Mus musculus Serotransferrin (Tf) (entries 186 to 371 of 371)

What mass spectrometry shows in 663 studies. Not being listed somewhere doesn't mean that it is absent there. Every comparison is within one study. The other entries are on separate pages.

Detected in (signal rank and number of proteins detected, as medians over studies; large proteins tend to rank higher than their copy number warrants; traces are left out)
  muscle [no. 920 of 2200 (2 studies, 43 to 1800)]
  hippocampal CA pyramidal cell layer [no. 1300 of 3800 (1 study)]
  posterior presomitic mesoderm [no. 1900 of 7400 (1 study)]
  kidney tubules [no. 1700 of 6100 (2 studies, 1600 to 1900)]
  cardiomyocytes [no. 1700 of 5800 (2 studies, 1400 to 2000)]
  back skin [no. 1400 of 3600 (1 study)]
  neocortex [no. 1700 of 5100 (1 study)]
  dentate gyrus granule cell layer [no. 1500 of 3700 (1 study)]
  anterior presomitic mesoderm [no. 2200 of 7500 (1 study)]
  large intestine [no. 2200 of 7300 (1 study)]
  bone marrow inflammatory monocytes [no. 2100 of 6700 (1 study)]
  somites [no. 2300 of 7500 (1 study)]
  lacrimal gland [no. 1000 of 1500 (1 study)]
  liver endothelial cells [no. 1700 of 4100 (1 study)]
  glomeruli [no. 2800 of 9700 (1 study)]
  pulmonary artery smooth muscle cells [no. 1400 of 2200 (1 study)]
  pancreatic islets [no. 2800 of 8400 (3 studies, 1100 to 3900)]
  embryo [no. 2600 of 5700 (1 study)]
  lung neutrophils [no. 2400 of 3800 (1 study)]

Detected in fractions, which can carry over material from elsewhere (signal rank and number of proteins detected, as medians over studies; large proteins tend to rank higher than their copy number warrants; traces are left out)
  bronchoalveolar lavage fluid, extracellular vesicles [no. 3 of 330 (1 study)]
  cerebrospinal fluid, depleted of abundant proteins [no. 5 of 220 (1 study)]
  heart left ventricle, soluble fraction [no. 21 of 3800 (1 study)]
  blood plasma, depleted of abundant proteins [no. 4 of 130 (2 studies, 1 to 7)]
  blood serum, glycoprotein enrichment [no. 9 of 600 (1 study)]
  placenta, extracellular vesicles [no. 19 of 1200 (1 study)]
  lung, soluble fraction [no. 24 of 1900 (1 study)]
  blood serum, HDL [no. 14 of 610 (1 study)]
  blood serum, extracellular vesicles (Mus musculus with Leishmania infantum) [no. 11 of 280 (1 study)]
  liver, extracellular matrix [no. 47 of 2800 (1 study)]
  liver, post-nuclear supernatant [no. 57 of 3800 (1 study)]
  lung, insoluble fraction [no. 43 of 2000 (1 study)]
  liver, cytoplasm [no. 91 of 6600 (1 study)]
  lung, extracellular vesicles [no. 59 of 2600 (1 study)]
  kidney, extracted fraction [no. 63 of 2300 (1 study)]
  gastrocnemius muscle, soluble fraction [no. 100 of 4300 (1 study)]
  primary hepatocytes, insoluble fraction [no. 78 of 2200 (1 study)]
  lung, integral membranes [no. 86 of 2200 (1 study)]
  blood serum, depleted of abundant proteins [no. 48 of 660 (4 studies, 5 to 120)]
  blood plasma, extracellular vesicles (Mus musculus with Homo sapiens with Plasmodium vivax) [no. 32 of 250 (1 study)]
  skeletal muscle, soluble fraction [no. 110 of 3100 (1 study)]
  brain microvessels, microvascular fragments [no. 240 of 9100 (1 study)]
  blood plasma, extracellular vesicles [no. 97 of 1500 (3 studies, 11 to 220)]
  blood plasma, VLDL [no. 36 of 170 (1 study)]
  blood serum, VLDL [no. 91 of 960 (1 study)]
  spinal cord, insoluble fraction [no. 190 of 3800 (1 study)]
  dental epithelium, cytoplasm [no. 110 of 790 (1 study)]
  heart, membranes [no. 240 of 3800 (2 studies, 100 to 380)]
  tail tendon, soluble fraction [no. 210 of 2600 (1 study)]
  liver, membranes [no. 280 of 3500 (1 study)]
  frontal cortex, synaptosomes [no. 280 of 3000 (1 study)]
  urinary bladder, integral membranes [no. 240 of 1800 (1 study)]
  heart, mitochondria [no. 240 of 1900 (4 studies, 190 to 440)]
  cerebral cortex, cytosol [no. 520 of 8200 (1 study)]
  liver, mitochondria [no. 240 of 1600 (7 studies, 77 to 290)]
  skeletal muscle, myofibrillar fraction [no. 190 of 1100 (1 study)]
  dental epithelium, nucleus [no. 270 of 2000 (1 study)]
  brain and spinal cord, myelin [no. 430 of 4400 (1 study)]
  heart, integral membranes [no. 220 of 1100 (1 study)]
  brown adipose tissue, mitochondria [no. 360 of 2700 (2 studies, 260 to 470)]
  striatum, synaptic membranes [no. 390 of 3000 (1 study)]
  brain, extracellular vesicles [no. 330 of 2100 (3 studies, 180 to 400)]
  Engelbreth-Holm-Swarm sarcoma, extracellular matrix [no. 300 of 1600 (1 study)]
  brain, membranes [no. 480 of 3900 (3 studies, 98 to 760)]
  tail tendon, high salt/SDS extract [no. 270 of 1100 (1 study)]
  hippocampus, soluble fraction [no. 310 of 1500 (1 study)]
  lung, nuclear extract [no. 700 of 7400 (1 study)]
  sciatic nerve, myelin [no. 260 of 1000 (1 study)]
  brain, synaptic vesicles [no. 480 of 3100 (1 study)]
  kidney, nuclear extract [no. 760 of 7200 (1 study)]
  hippocampus, cytosol [no. 790 of 7800 (1 study)]
  cerebral cortex, synaptoneurosomes [no. 850 of 8600 (1 study)]
  brain, myelin [no. 380 of 1600 (1 study)]
  skeletal muscle, integral membranes [no. 320 of 1100 (1 study)]
  brain, synaptoneurosomes [no. 640 of 4300 (1 study)]
  liver, nucleus [no. 520 of 2800 (1 study)]
  liver, nuclear extract [no. 880 of 6500 (1 study)]
  inferior colliculus, synaptosome-enriched P2 fraction [no. 760 of 4700 (1 study)]
  kidney, integral membranes [no. 500 of 1700 (1 study)]
  heart, decellularized extracellular matrix [no. 630 of 2600 (1 study)]
  hippocampus, synaptosomes [no. 860 of 4800 (3 studies, 690 to 1800)]
  cerebellum, synaptic membranes [no. 720 of 3000 (1 study)]
  prefrontal cortex, synaptic membranes [no. 770 of 3100 (1 study)]
  retina, membranes [no. 980 of 4200 (1 study)]
  cerebral cortex, synaptosomes [no. 1400 of 6400 (2 studies, 840 to 1900)]
  bone marrow neutrophils, neutrophil extracellular traps [no. 1200 of 4600 (1 study)]
  bone marrow neutrophils, neutrophil extracellular traps (Mus musculus with SFTS virus) [no. 1200 of 4200 (1 study)]
  striatum, synaptosomes [no. 1600 of 7800 (1 study)]
  bone marrow, membranes [no. 2200 of 8500 (1 study)]

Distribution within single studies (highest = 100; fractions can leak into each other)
  lung 100, heart 75, liver 58, skeletal muscle 56, down to cerebellum 37
  lung 100, kidney 12, spleen 7, thymus 2
  tendon 100, skeletal muscle 58, muscle-tendon junction 29
  cerebellum 100, hippocampus 68, cerebral cortex 48
  liver 100, kidney 90, brain 33
  liver 100, skeletal muscle 91, subcutaneous white adipose tissue 79, kidney 77, down to brain 15
  sciatic nerve 100, paw skin 51, dorsal root ganglion 29, dorsal spinal cord 7

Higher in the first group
  day 17 vs day 11 — amniotic fluid of mouse fetuses — 9.3-fold (n=3)
  high-fat diet vs normal chow diet — aorta arch of adult male Ldlr-/- mice — 1.7-fold (n=5)
  cold (5 °C) vs thermoneutral (30 °C), 3 weeks — small-protein-enriched blood plasma of male C57BL/6J mice — 1.8-fold (n=8)
  Compound 27 Elovl1 inhibitor (5 days) vs vehicle — cytoplasmic fraction of bone marrow cells from INR leukemic mice co-cultured with bone marrow endothelial cells — 1.9-fold (n=3)
  high-fat diet vs normal chow diet — interscapular brown adipose tissue of mice — 1.4-fold (n=4)
  CD3/CD28 activation for 24 h vs non-stimulated, empty vector — primary CD4+ T cells from mice transduced with an empty vector — 2.7-fold (n=4)
  CD3/CD28 activation for 48 h vs non-stimulated, empty vector — primary CD4+ T cells from mice transduced with an empty vector — 5.3-fold (n=4)
  wild-type C. rodentium-attached cells (6 dpi) vs uninfected — EpCAM+ colonic epithelial cells sorted from distal colon of C57BL/6 mice — 2.8-fold (n=3)
  CRM12 C. rodentium-attached cells (6 dpi) vs uninfected — EpCAM+ colonic epithelial cells sorted from distal colon of C57BL/6 mice — 2.5-fold (n=3)
  lysolecithin lesion at 7 dpi vs no injection — corpus callosum of mice — 2-fold (n=4)
  treated vs untreated — distal colon of mice — 1.7-fold (n=8)
  desmin knock-out vs wild type — left ventricular cardiac tissue of six-month-old mice — 1.5-fold (n=5)
  unilateral ureteral obstruction vs sham operation — kidney of adult mice — 2.7-fold (n=5)
  ischemia-reperfusion injury vs sham, both on control diet — kidney of male mice — 1.6-fold (n=3)
  AML1-ETO-driven vs MLL-AF9-driven leukemia — leukemia stem cell-enriched GFP+Kit+ bone marrow cells from mice transplanted with LSK cells transduced with an oncogene — 2.2-fold (n=4)
  DEN-induced tumor vs saline-treated liver — mitochondria isolated from liver of adult C3H/HeJ mice — 3.8-fold (n=8)
  DEN-induced tumor vs nontumor tissue of DEN-treated mice — mitochondria isolated from liver of adult C3H/HeJ mice — 3.9-fold (n=9)
  SEKI melanoma xenograft cachexia vs tumour-free controls, females — liver of BALB/c nude mice — 1.3-fold (n=2)
  SEKI melanoma xenograft cachexia vs tumour-free controls, males — liver of BALB/c nude mice — 1.7-fold (n=2)
  advanced NASH (fibrotic) vs normal — liver of mice — 2.5-fold (n=8)
  high-fat diet vs regular chow diet, 6 months — liver of Ldlr-deficient mice — 1.7-fold (n=6)
  old (19-21 months) vs young adult (3-4 months) — liver of mice — 1.6-fold (n=5)
  LPS vs saline control — lung of adult male C57BL/6 mice — 1.6-fold (n=3)
  LPS plus insulin vs saline control — lung of adult male C57BL/6 mice — 1.9-fold (n=3)
  bleomycin-induced fibrosis at day 28 vs healthy day 0 — lung tissue of mice — 1.6-fold (n=4)
  bleomycin vs saline, in Vcan heterozygous mice — lung tissue of mice — 2.3-fold (n=3)
  bleomycin (21 days) vs PBS, in wild type — lung of adult C57BL/6J mice — 2.3-fold (n=3)
  cerulein-induced acute pancreatitis vs sham — pancreas of mice — 2.4-fold (n=6)
  beta-cell Vps41 knockout vs floxed control — pancreatic islets of female mice — 3.5-fold (n=3)
  treated vs untreated — proximal colon of mice — 1.9-fold (n=8)
  Ube2h conditional knockout (Vav1-Cre) vs wild type — sorted blood reticulocytes of mice — 2-fold (n=3)
  rd10 retinal degeneration vs wild type — retinas of young adult C57BL/6J mice raised in the dark until P28 then in cyclic light — 1.8-fold (n=6)
  Pkp2 conditional knockout vs control — right ventricle of mice — 1.6-fold (n=5)
  old (20 months) vs young (3 months) — right ventricle of male C57BL/6J mice — 1.5-fold (n=5)
  old vs young — back skin of mice — 1.5-fold (n=4)
  skin incision vs sham — skin of mice — 2.8-fold (n=3)
  imiquimod with vehicle gel vs vehicle gel only — back skin of adult mice — 1.6-fold (n=6)
  spinal cord injury (1 day) vs sham — spinal cord of mice — 4.3-fold (n=3)
  corneal abrasion (18 h) vs basal, in Pax6+/+ mice — tears of adult female mice — 30-fold (n=5)
  corneal abrasion (18 h) vs basal, in Pax6+/- mutant mice — tears of adult female mice — 35-fold (n=5)
  corneal abrasion (18 h) vs basal, in Pax6+/+ mice — tears of adult male mice — 9.1-fold (n=5)
  corneal abrasion (18 h) vs basal, in Pax6+/- mutant mice — tears of adult male mice — 45-fold (n=5)
  Pax6+/- mutant vs Pax6+/+ control, basal tears — tears of adult female mice — 2.5-fold (n=5)
  human aromatase overexpression (AROM+) vs wild type — testis of 11-month-old male mice — 3.2-fold (n=3)
  NHWD870 (4 mg/kg, 3 weeks) vs untreated — testis of six-week-old male C57 mice — 1.5-fold (n=3)
  exercise training vs sedentary — triceps muscle of mice — 1.7-fold (n=5)
  2 weeks of hormone pellet vs before treatment — urine of mice — 3-fold (n=8)
  4 weeks of hormone pellet vs before treatment — urine of mice — 5.5-fold (n=8)
  8 weeks of hormone pellet vs before treatment — urine of mice — 3.1-fold (n=8)

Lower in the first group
  LPS and IL-4 (24 h) vs naive — CD19+ B cells sorted from lymph nodes of adult C57BL/6 mice — 3.5-fold (n=3)
  anti-CD40 + IL-4 (40 h) vs naive — B cells purified from lymph nodes of adult C57BL/6 mice — 3.5-fold (n=3)
  anti-IgM (40 h) vs naive — B cells purified from lymph nodes of adult C57BL/6 mice — 5.2-fold (n=3)
  anti-IgM + anti-CD40 (40 h) vs naive — B cells purified from lymph nodes of adult C57BL/6 mice — 7.9-fold (n=3)
  anti-IgM + anti-CD40 + IL-4 (40 h) vs naive — B cells purified from lymph nodes of adult C57BL/6 mice — 3.6-fold (n=3)
  anti-IgM + IL-4 (40 h) vs naive — B cells purified from lymph nodes of adult C57BL/6 mice — 3.3-fold (n=3)
  Compound 27 Elovl1 inhibitor (7 days) vs vehicle — membrane fraction of bone marrow cells from INR leukemic mice co-cultured with bone marrow endothelial cells — 2.4-fold (n=3)
  4 weeks vs 1 week of age — brain of C57BL/6J mice — 1.7-fold (n=9)
  Pex2 knockout vs control — brainstem of 10-day-old mice — 2.6-fold (n=5)
  LPS (48 h) vs unchallenged, wild type mice — bronchoalveolar lavage fluid of mice — 1.4-fold
  LPS (48 h) vs unchallenged, mannose receptor knockout mice — bronchoalveolar lavage fluid of mice — 1.5-fold
  Pex2 knockout vs control — cerebellum of 10-day-old mice — 2.1-fold (n=5)
  8 weeks high-fat diet vs 8 weeks regular chow — epididymal visceral white adipose tissue of mice — 2.1-fold (n=5)
  4 weeks vs 1 week of age — kidney of C57BL/6J mice — 2.6-fold (n=10)
  postnatal day 30 vs postnatal day 1, wild type — whole lenses of postnatal day 30 C57BL/6J mice vs whole lenses of postnatal day 1 C57BL/6J mice — 1.7-fold (n=3)
  NPLC0393 vs no NPLC0393, both with CCl4 — liver of male C57BL/6 mice — 1.4-fold (n=3)
  4 weeks vs 1 week of age — liver of C57BL/6J mice — 2.5-fold (n=10)
  Nedd4-2 conditional knockout vs control, both on vehicle food — lungs of adult mice with doxycycline-inducible Nedd4-2 deletion in lung epithelial cells and littermate controls — 1.6-fold (n=8)
  Adh5 knockout vs wild type, both bleomycin-treated — lung of adult C57BL/6J mice — 2.1-fold (n=3)
  E15.5 vs E14 — neocortex lysate of CD-1 mice — 1.7-fold (n=3)
  zileuton vs vehicle gel, both with imiquimod — back skin of adult mice — 1.6-fold (n=6)
  4 weeks vs 1 week of age — spleen of C57BL/6J mice — 1.8-fold (n=10)
  oim/oim vs wild type, C57BL/6J background — tail tendon of 18-week-old female C57BL/6J mice, high-salt and SDS extract fraction — 2.3-fold (n=3)

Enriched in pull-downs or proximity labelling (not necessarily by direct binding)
  photosensitizer compound 2 vs control compound — cerebellum homogenates of 5-week-old mice — 3.4-fold (n=3)

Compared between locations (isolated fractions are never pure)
  MDVs vs parental mitochondria, PINK1 wild-type — Mus musculus brain — 3.9-fold higher (n=3)
  brain capillary fraction vs whole brain lysate — Mus musculus — 11-fold higher (n=4)
  isolated brain endothelial cells vs full brain tissue — Mus musculus — 3.3-fold higher (n=4)
  cerebellum vs hippocampus, males — Mus musculus synaptic membranes — 1.8-fold higher (n=4)
  GFP-positive interneurons vs GFP-negative cells, both from sham mice — Mus musculus — 8.7-fold lower (n=6)
  cTECs vs mTECs — Mus musculus — 1.4-fold higher (n=3)
  dorsal spinal cord vs dorsal root ganglia — Mus musculus — 3.8-fold lower (n=6)
  villi vs crypts, both pair-fed — Mus musculus — 1.6-fold lower (n=7)
  kidney vs brain — Mus musculus — 2.7-fold higher (n=2)
  kidney vs liver, ZT10 — Mus musculus nuclear extract — 2.3-fold lower (n=3)
  pericentric heterochromatin vs whole nuclei, liver — Mus musculus liver — 7.3-fold lower (n=3)
  liver vs brain — Mus musculus — 3-fold higher (n=2)
  lung vs kidney — Mus musculus — 7.2-fold higher (n=3)
  lung vs liver, ZT7 — Mus musculus nuclear extract — 1.7-fold higher (n=3)
  sorted mast cells vs total peritoneal exudate cells — Mus musculus — 8.8-fold lower (n=6)
  epithelial cell-enriched fraction vs whole jejunum tissue — Mus musculus — 3-fold lower (n=9)
  tendon vs muscle-tendon junction — soleus muscle of mice, dissected into parts — 3.1-fold higher (n=4)
  thymus vs spleen — Mus musculus — 4.2-fold lower (n=3)